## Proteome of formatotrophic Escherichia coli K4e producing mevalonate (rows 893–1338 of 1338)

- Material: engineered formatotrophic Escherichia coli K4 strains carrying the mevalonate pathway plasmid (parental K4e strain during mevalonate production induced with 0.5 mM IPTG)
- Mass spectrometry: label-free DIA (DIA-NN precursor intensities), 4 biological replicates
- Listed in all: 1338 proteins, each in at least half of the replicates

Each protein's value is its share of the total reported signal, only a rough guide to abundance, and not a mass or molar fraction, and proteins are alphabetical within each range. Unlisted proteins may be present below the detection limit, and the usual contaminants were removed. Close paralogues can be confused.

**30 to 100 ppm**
- alaA, Glutamate-pyruvate aminotransferase AlaA
- alaC, Glutamate-pyruvate aminotransferase AlaC
- ansA, L-asparaginase 1
- aphA, Class B acid phosphatase
- araF, L-arabinose-binding periplasmic protein
- arcB, Aerobic respiration control sensor protein ArcB
- aroF, Phospho-2-dehydro-3-deoxyheptonate aldolase, Tyr-sensitive
- aroK, Shikimate kinase 1
- azoR, FMN-dependent NADH-azoreductase
- bglX, Periplasmic beta-glucosidase
- blc, Outer membrane lipoprotein Blc
- bolA, Protein BolA
- btuB, Vitamin B12 transporter BtuB
- cca, Multifunctional CCA protein
- cfa, Cyclopropane-fatty-acyl-phospholipid synthase
- chbB, N,N'-diacetylchitobiose-specific phosphotransferase enzyme IIB component
- cirA, Colicin I receptor
- copA, Copper-exporting P-type ATPase A
- cpxA, Sensor protein CpxA
- creA, Protein CreA
- crl, Sigma factor-binding protein Crl
- csrA, Carbon storage regulator
- cydB, Cytochrome bd-I ubiquinol oxidase subunit 2
- cysB, HTH-type transcriptional regulator CysB
- cysH, Phosphoadenosine phosphosulfate reductase
- damX, Protein DamX
- dapF, Diaminopimelate epimerase
- deaD, ATP-dependent RNA helicase DeaD
- dmlA, D-malate dehydrogenase [decarboxylating]
- dosC, Diguanylate cyclase DosC
- dppB, Dipeptide transport system permease protein DppB
- dut, Deoxyuridine 5'-triphosphate nucleotidohydrolase
- eco, Ecotin
- efeO, Iron uptake system component EfeO
- eutL, Ethanolamine utilization protein EutL
- fadA, 3-ketoacyl-CoA thiolase
- fadB, Fatty acid oxidation complex subunit alpha
- fdx, 2Fe-2S ferredoxin
- fnr, Fumarate and nitrate reduction regulatory protein
- folX, D-erythro-7,8-dihydroneopterin triphosphate epimerase
- ftsE, Cell division ATP-binding protein FtsE
- glgX, Glycogen debranching enzyme
- glpD, Aerobic glycerol-3-phosphate dehydrogenase
- gshA, Glutamate--cysteine ligase
- hemC, Porphobilinogen deaminase
- hflD, High frequency lysogenization protein HflD
- hisA, 1-(5-phosphoribosyl)-5-[(5-phosphoribosylamino)methylideneamino] imidazole-4-carboxamide isomerase
- hrpA, ATP-dependent RNA helicase HrpA
- iaaA, Isoaspartyl peptidase
- iciA, Chromosome initiation inhibitor
- iscA, Iron-binding protein IscA
- ispA, Farnesyl diphosphate synthase
- ispB, Octaprenyl-diphosphate synthase
- kdgK, 2-dehydro-3-deoxygluconokinase
- kdsD, Arabinose 5-phosphate isomerase KdsD
- lacY, Lactose permease
- ldcA, Murein tetrapeptide carboxypeptidase
- lepB, Signal peptidase I
- lexA, LexA repressor
- lgt, Prolipoprotein diacylglyceryl transferase
- livF, High-affinity branched-chain amino acid transport ATP-binding protein LivF
- lolD, Lipoprotein-releasing system ATP-binding protein LolD
- lptA, Lipopolysaccharide export system protein LptA
- lptF, Lipopolysaccharide export system permease protein LptF
- metF, 5,10-methylenetetrahydrofolate reductase
- metI, D-methionine transport system permease protein MetI
- mppA, Periplasmic murein peptide-binding protein
- msbB, Lipid A biosynthesis (KDO)2-(lauroyl)-lipid IVA acyltransferase
- msrC, Free methionine-R-sulfoxide reductase
- mug, G/U mismatch-specific DNA glycosylase
- nadC, Nicotinate-nucleotide pyrophosphorylase [carboxylating]
- nadR, Trifunctional NAD biosynthesis/regulator protein NadR
- nagB, Glucosamine-6-phosphate deaminase
- nagD, Ribonucleotide monophosphatase NagD
- nanR, Transcriptional regulator NanR
- nemA, N-ethylmaleimide reductase
- nfi, Endonuclease V
- nfsA, Oxygen-insensitive NADPH nitroreductase
- nikR, Nickel-responsive regulator
- nmpC, Putative outer membrane porin protein NmpC
- nnr, Bifunctional NAD(P)H-hydrate repair enzyme Nnr
- nudE, ADP compounds hydrolase NudE
- orn, Oligoribonuclease
- parC, DNA topoisomerase 4 subunit A
- pflA, Pyruvate formate-lyase 1-activating enzyme
- plsB, Glycerol-3-phosphate acyltransferase
- ppk, Polyphosphate kinase
- ppx, Exopolyphosphatase
- proW, Glycine betaine/L-proline transport system permease protein ProW
- proX, Glycine betaine-binding periplasmic protein
- pstS, Phosphate-binding protein PstS
- putA, Bifunctional protein PutA
- pyrF, Orotidine 5'-phosphate decarboxylase
- queC, 7-cyano-7-deazaguanine synthase
- rcsF, Outer membrane lipoprotein RcsF
- rdgB, dITP/XTP pyrophosphatase
- relA, GTP pyrophosphokinase
- rfbB, dTDP-glucose 4,6-dehydratase 1
- rfbD, dTDP-4-dehydrorhamnose reductase
- rihA, Pyrimidine-specific ribonucleoside hydrolase RihA
- rlmJ, Ribosomal RNA large subunit methyltransferase J
- rlmL, Ribosomal RNA large subunit methyltransferase K/L
- rlpA, Rare lipoprotein A
- rluB, Ribosomal large subunit pseudouridine synthase B
- rluD, Ribosomal large subunit pseudouridine synthase D
- rnpA, Ribonuclease P protein component
- rplW, 50S ribosomal protein L23
- rpmF, 50S ribosomal protein L32
- rpmG, 50S ribosomal protein L33
- rpoE, ECF RNA polymerase sigma-E factor
- rpoN, RNA polymerase sigma-54 factor
- rsd, Regulator of sigma D
- rsmB, Ribosomal RNA small subunit methyltransferase B
- rsmC, Ribosomal RNA small subunit methyltransferase C
- rsmJ, Ribosomal RNA small subunit methyltransferase J
- rstA, Transcriptional regulatory protein RstA
- secG, Protein-export membrane protein SecG
- selA, L-seryl-tRNA(Sec) selenium transferase
- slyA, Transcriptional regulator SlyA
- smpB, SsrA-binding protein
- sohB, Probable protease SohB
- stpA, DNA-binding protein StpA
- sufA, Protein SufA
- sufB, FeS cluster assembly protein SufB
- sufD, FeS cluster assembly protein SufD
- suhB, Inositol-1-monophosphatase
- tam, Trans-aconitate 2-methyltransferase
- tehB, Tellurite methyltransferase
- tesA, Acyl-CoA thioesterase I
- thiB, Thiamine-binding periplasmic protein
- thiL, Thiamine-monophosphate kinase
- thyA, Thymidylate synthase
- trmB, tRNA (guanine-N(7)-)-methyltransferase
- trpGD, Bifunctional protein TrpGD
- trxC, Thioredoxin-2
- tsaC, Threonylcarbamoyl-AMP synthase
- ugd, UDP-glucose 6-dehydrogenase
- uvrD, DNA helicase II
- uxaC, Uronate isomerase
- wzzB, Chain length determinant protein
- wzzE, Lipopolysaccharide biosynthesis protein WzzE
- yaeP, UPF0253 protein YaeP
- yaiA, Uncharacterized protein YaiA
- yaiE, UPF0345 protein YaiE
- yajL, Chaperone protein YajL
- ybdK, Carboxylate-amine ligase YbdK
- ybgJ, Uncharacterized protein YbgJ
- ybhB, UPF0098 protein YbhB
- ybjD, Uncharacterized protein YbjD
- yccF, Inner membrane protein YccF
- ycdY, Chaperone protein YcdY
- yceB, Uncharacterized lipoprotein YceB
- yceI, Protein YceI
- yciF, Protein YciF
- ycjF, UPF0283 membrane protein YcjF
- ydcH, Uncharacterized protein YdcH
- ydeJ, Protein YdeJ
- ydeN, Uncharacterized sulfatase YdeN
- ydhR, Putative monooxygenase YdhR
- ydhS, Uncharacterized protein YdhS
- ydjN, Uncharacterized symporter YdjN
- yeeY, Uncharacterized HTH-type transcriptional regulator YeeY
- yegQ, Uncharacterized protease YegQ
- yfbT, Sugar phosphatase YfbT
- yfcZ, UPF0381 protein YfcZ
- yfeX, Probable deferrochelatase/peroxidase YfeX
- yfeY, Uncharacterized protein YfeY
- yghU, Disulfide-bond oxidoreductase YghU
- ygiB, UPF0441 protein YgiB
- ygiM, Uncharacterized protein YgiM
- yhaJ, Uncharacterized HTH-type transcriptional regulator YhaJ
- yhgF, Protein YhgF
- yhhX, Uncharacterized oxidoreductase YhhX
- yhiH, Uncharacterized ABC transporter ATP-binding protein YhiH
- yhjK, Protein YhjK
- yicH, Uncharacterized protein YicH
- yidA, Sugar phosphatase YidA
- yigP, Uncharacterized protein YigP
- yihI, Der GTPase-activating protein YihI
- yjeI, Uncharacterized protein YjeI
- yjhU, Uncharacterized transcriptional regulator YjhU
- yjjV, Uncharacterized deoxyribonuclease YjjV
- YLESNGHTLVVTSDK, Formate dehydrogenase
- ymjA, Uncharacterized protein YmjA
- ynfB, UPF0482 protein YnfB
- yniC, 2-deoxyglucose-6-phosphate phosphatase
- ypfH, Esterase YpfH
- yqjE, Inner membrane protein YqjE
- yraR, Uncharacterized protein YraR
- ytfP, Gamma-glutamylcyclotransferase family protein YtfP
- zapA, Cell division protein ZapA

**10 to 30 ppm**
- actP, Cation/acetate symporter ActP
- add, Adenosine deaminase
- ampE, Protein AmpE
- argC, N-acetyl-gamma-glutamyl-phosphate reductase
- aroD, 3-dehydroquinate dehydratase
- aroP, Aromatic amino acid transport protein AroP
- asmA, Protein AsmA
- baeR, Transcriptional regulatory protein BaeR
- bioA, Adenosylmethionine-8-amino-7-oxononanoate aminotransferase
- bioD1, ATP-dependent dethiobiotin synthetase BioD 1
- coaA, Pantothenate kinase
- coaE, Dephospho-CoA kinase
- cobB, NAD-dependent protein deacylase
- csiE, Stationary phase-inducible protein CsiE
- cueO, Blue copper oxidase CueO
- cycA, D-serine/D-alanine/glycine transporter
- cydD, ATP-binding/permease protein CydD
- cysA, Sulfate/thiosulfate import ATP-binding protein CysA
- cysM, Cysteine synthase B
- cysN, Sulfate adenylyltransferase subunit 1
- dctA, Aerobic C4-dicarboxylate transport protein
- degS, Serine endoprotease DegS
- dhaL, PTS-dependent dihydroxyacetone kinase, ADP-binding subunit DhaL
- dicA, HTH-type transcriptional regulator DicA
- dnaA, Chromosomal replication initiator protein DnaA
- dnaB, Replicative DNA helicase
- dnaX, DNA polymerase III subunit tau
- dsbC, Thiol:disulfide interchange protein DsbC
- emtA, Endo-type membrane-bound lytic murein transglycosylase A
- era
- eutB, Ethanolamine ammonia-lyase heavy chain
- exbB, Biopolymer transport protein ExbB
- fadE, Acyl-coenzyme A dehydrogenase
- fadH, 2,4-dienoyl-CoA reductase
- fadI, 3-ketoacyl-CoA thiolase
- fadJ, Fatty acid oxidation complex subunit alpha
- fadM, Long-chain acyl-CoA thioesterase FadM
- fdoG, Formate dehydrogenase-O major subunit
- fiu, Catecholate siderophore receptor Fiu
- fkpB, FKBP-type 16 kDa peptidyl-prolyl cis-trans isomerase
- flu, Antigen 43
- folA, Dihydrofolate reductase
- folC, Bifunctional protein FolC
- folM, Dihydrofolate reductase FolM
- folP, Dihydropteroate synthase
- frmR, Transcriptional repressor FrmR
- ftsN, Cell division protein FtsN
- galE, UDP-glucose 4-epimerase
- galK, Galactokinase
- gcvR, Glycine cleavage system transcriptional repressor
- ggt, Gamma-glutamyltranspeptidase
- gldA, Glycerol dehydrogenase
- glmU, Bifunctional protein GlmU
- glnP, Glutamine transport system permease protein GlnP
- gloB, Hydroxyacylglutathione hydrolase
- gss, Bifunctional glutathionylspermidine synthetase/amidase
- guaC, GMP reductase
- helD, Helicase IV
- hemG, Protoporphyrinogen IX dehydrogenase [menaquinone]
- hisF, Imidazole glycerol phosphate synthase subunit HisF
- hisH, Imidazole glycerol phosphate synthase subunit HisH
- hscB, Co-chaperone protein HscB
- hsdR, Type I restriction enzyme EcoKI R protein
- ilvA, L-threonine dehydratase biosynthetic IlvA
- kdsC, 3-deoxy-D-manno-octulosonate 8-phosphate phosphatase KdsC
- KYLESNGHTLVVTSDK, Formate dehydrogenase
- ldcC, Lysine decarboxylase, constitutive
- livG, High-affinity branched-chain amino acid transport ATP-binding protein LivG
- lptG, Lipopolysaccharide export system permease protein LptG
- lsrK, Autoinducer 2 kinase LsrK
- macA, Macrolide export protein MacA
- malM, Maltose operon periplasmic protein
- malQ, 4-alpha-glucanotransferase
- mdtF, Multidrug resistance protein MdtF
- miaB, (Dimethylallyl)adenosine tRNA methylthiotransferase MiaB
- mlaE, Probable phospholipid ABC transporter permease protein MlaE
- mmuM, Homocysteine S-methyltransferase
- mnmA, tRNA-specific 2-thiouridylase MnmA
- moaD, Molybdopterin synthase sulfur carrier subunit
- moaE, Molybdopterin synthase catalytic subunit
- modA, Molybdate-binding periplasmic protein
- mpaA, Protein MpaA
- mraZ, Protein MraZ
- mrcB, Penicillin-binding protein 1B
- mukB, Chromosome partition protein MukB
- mukE, Chromosome partition protein MukE
- murB, UDP-N-acetylenolpyruvoylglucosamine reductase
- murE, UDP-N-acetylmuramoyl-L-alanyl-D-glutamate--2,6-diaminopimelate ligase
- nagC, N-acetylglucosamine repressor
- nagK, N-acetyl-D-glucosamine kinase
- nanA, N-acetylneuraminate lyase
- nhaB, Na(+)/H(+) antiporter NhaB
- nlpD, Murein hydrolase activator NlpD
- nlpE, Lipoprotein NlpE
- nsrR, HTH-type transcriptional repressor NsrR
- nuoA, NADH-quinone oxidoreductase subunit A
- oxyR, Hydrogen peroxide-inducible genes activator
- pcnB, Poly(A) polymerase I
- pgpC, Phosphatidylglycerophosphatase C
- phoU, Phosphate-specific transport system accessory protein PhoU
- pncC, Nicotinamide-nucleotide amidohydrolase PncC
- prkB, Probable phosphoribulokinase
- proP, Proline/betaine transporter
- proV, Glycine betaine/L-proline transport ATP-binding protein ProV
- psiF, Phosphate starvation-inducible protein PsiF
- purK, N5-carboxyaminoimidazole ribonucleotide synthase
- pyrD, Dihydroorotate dehydrogenase (quinone)
- qorB, Quinone oxidoreductase 2
- qseB, Transcriptional regulatory protein QseB
- ravA
- rcsD, Phosphotransferase RcsD
- relB, Antitoxin RelB
- ribF, Riboflavin biosynthesis protein RibF
- rihC, Non-specific ribonucleoside hydrolase RihC
- rlmG, Ribosomal RNA large subunit methyltransferase G
- rlmI, Ribosomal RNA large subunit methyltransferase I
- rnc, Ribonuclease 3
- rsfS, Ribosomal silencing factor RsfS
- rsmI, Ribosomal RNA small subunit methyltransferase I
- ruvA, Holliday junction ATP-dependent DNA helicase RuvA
- ruvB, Holliday junction ATP-dependent DNA helicase RuvB
- sbcB, Exodeoxyribonuclease I
- sdhD, Succinate dehydrogenase hydrophobic membrane anchor subunit
- speD, S-adenosylmethionine decarboxylase proenzyme
- sra, Stationary-phase-induced ribosome-associated protein
- tdk, Thymidine kinase
- thiG, Thiazole synthase
- thiI, tRNA sulfurtransferase
- trkA, Trk system potassium uptake protein TrkA
- tsaB, tRNA threonylcarbamoyladenosine biosynthesis protein TsaB
- tsaD, tRNA N6-adenosine threonylcarbamoyltransferase
- ubiG, Ubiquinone biosynthesis O-methyltransferase
- ubiX, 3-octaprenyl-4-hydroxybenzoate carboxy-lyase partner protein
- udk, Uridine kinase
- uhpA, Transcriptional regulatory protein UhpA
- ung, Uracil-DNA glycosylase
- uxuB, D-mannonate oxidoreductase
- wbbK, Putative glycosyltransferase WbbK
- xylF, D-xylose-binding periplasmic protein
- yafV, Hydrolase YafV
- yagU, Inner membrane protein YagU
- ybaL, Inner membrane protein YbaL
- ybbA, Uncharacterized ABC transporter ATP-binding protein YbbA
- ybeY, Endoribonuclease YbeY
- ybgF, Uncharacterized protein YbgF
- ybgS, Uncharacterized protein YbgS
- ycbB, Probable L,D-transpeptidase YcbB
- ycbZ, Putative Lon protease homolog
- yccX, Acylphosphatase
- ycdX, Probable phosphatase YcdX
- yceD, Uncharacterized protein YceD
- yceH, UPF0502 protein YceH
- ycgB, Uncharacterized protein YcgB
- yciK, Uncharacterized oxidoreductase YciK
- yciM, Lipopolysaccharide regulatory protein
- yciN, Protein YciN
- yciT, Uncharacterized HTH-type transcriptional regulator YciT
- ydcT, Uncharacterized ABC transporter ATP-binding protein YdcT
- ydhQ, Uncharacterized protein YdhQ
- ydiI, Esterase YdiI
- yeaO, Uncharacterized protein YeaO
- yebE, Inner membrane protein YebE
- yecS, Inner membrane amino-acid ABC transporter permease protein YecS
- yeeN, Probable transcriptional regulatory protein YeeN
- yeiE, Uncharacterized HTH-type transcriptional regulator YeiE
- yejL, UPF0352 protein YejL
- yfcE, Phosphodiesterase YfcE
- yggN, Uncharacterized protein YggN
- ygiF, Inorganic triphosphatase
- yhcM, Uncharacterized protein YhcM
- yidQ, Uncharacterized protein YidQ
- yiiS, UPF0381 protein YiiS
- yjcH, Inner membrane protein YjcH
- ykgC, Probable pyridine nucleotide-disulfide oxidoreductase YkgC
- ymdF, Uncharacterized protein YmdF
- yncA, N-acyltransferase YncA
- yqcA, Uncharacterized protein YqcA
- ytfB, Uncharacterized protein YtfB
- zapD, Cell division protein ZapD
- zur, Zinc uptake regulation protein

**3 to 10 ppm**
- amiD, N-acetylmuramoyl-L-alanine amidase AmiD
- amyA, Cytoplasmic alpha-amylase
- atpB, ATP synthase subunit a
- cusR, Transcriptional regulatory protein CusR
- cutC, Copper homeostasis protein CutC
- DDLPKIDHYPGGQTLPTPK, Formate dehydrogenase
- diaA, DnaA initiator-associating protein DiaA
- dnaG, DNA primase
- entE, Enterobactin synthase component E
- fadL, Long-chain fatty acid transport protein
- fadR, Fatty acid metabolism regulator protein
- fdsA, Formate dehydrogenase
- focA, Probable formate transporter 1
- glnD, Bifunctional uridylyltransferase/uridylyl-removing enzyme
- glnE, Glutamate-ammonia-ligase adenylyltransferase
- gmk, Guanylate kinase
- gsiA, Glutathione import ATP-binding protein GsiA
- gutQ, Arabinose 5-phosphate isomerase GutQ
- ibpB, Small heat shock protein IbpB
- lrhA, Probable HTH-type transcriptional regulator LrhA
- malK, Maltose/maltodextrin import ATP-binding protein MalK
- mdaB, Modulator of drug activity B
- metR, HTH-type transcriptional regulator MetR
- minC, Septum site-determining protein MinC
- mrr, Mrr restriction system protein
- murQ, N-acetylmuramic acid 6-phosphate etherase
- neo, Aminoglycoside 3'-phosphotransferase
- oppD, Oligopeptide transport ATP-binding protein OppD
- oppF, Oligopeptide transport ATP-binding protein OppF
- patA, Putrescine aminotransferase
- pldA, Phospholipase A1
- plsC, 1-acyl-sn-glycerol-3-phosphate acyltransferase
- potG, Putrescine transport ATP-binding protein PotG
- prpC, 2-methylcitrate synthase
- pspB, Phage shock protein B
- pstB, Phosphate import ATP-binding protein PstB
- ptsA, Multiphosphoryl transfer protein 2
- purN, Phosphoribosylglycinamide formyltransferase
- queE, 7-carboxy-7-deazaguanine synthase
- queF, NADPH-dependent 7-cyano-7-deazaguanine reductase
- rlmM, Ribosomal RNA large subunit methyltransferase M
- rlmN, Dual-specificity RNA methyltransferase RlmN
- rsgA, Putative ribosome biogenesis GTPase RsgA
- rspB, Starvation-sensing protein RspB
- sdhC, Succinate dehydrogenase cytochrome b556 subunit
- secF, Protein translocase subunit SecF
- tolQ, Protein TolQ
- ubiI, 2-octaprenylphenol hydroxylase
- yajI, Uncharacterized lipoprotein YajI
- ybdH, Uncharacterized oxidoreductase YbdH
- ycgL, Protein YcgL
- yebF, Protein YebF
- yecC, Uncharacterized amino-acid ABC transporter ATP-binding protein YecC
- yedF, UPF0033 protein YedF
- yfaY, NMN amidohydrolase-like protein YfaY
- ygeR, Uncharacterized lipoprotein YgeR
- yhfK, Uncharacterized protein YhfK
- yjgM, Uncharacterized N-acetyltransferase YjgM
- yjiN, Uncharacterized protein YjiN
- ypfJ, Uncharacterized protein YpfJ
- yqcC, Uncharacterized protein YqcC
- yqeF, Probable acetyl-CoA acetyltransferase
- yrfF, Putative membrane protein IgaA homolog
- ytfJ, Uncharacterized protein YtfJ

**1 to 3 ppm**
- dusA, tRNA-dihydrouridine synthase A
- entF, Enterobactin synthase component F
- gcvA, Glycine cleavage system transcriptional activator
- gntR, HTH-type transcriptional regulator GntR
- gpmB, Probable phosphoglycerate mutase GpmB
- gppA, Guanosine-5'-triphosphate,3'-diphosphate pyrophosphatase
- lon, Lon protease

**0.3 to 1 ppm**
- glpQ, Glycerophosphoryl diester phosphodiesterase
- hmp, Flavohemoprotein
- ydiU, UPF0061 protein YdiU

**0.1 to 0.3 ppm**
- mscL, Large-conductance mechanosensitive channel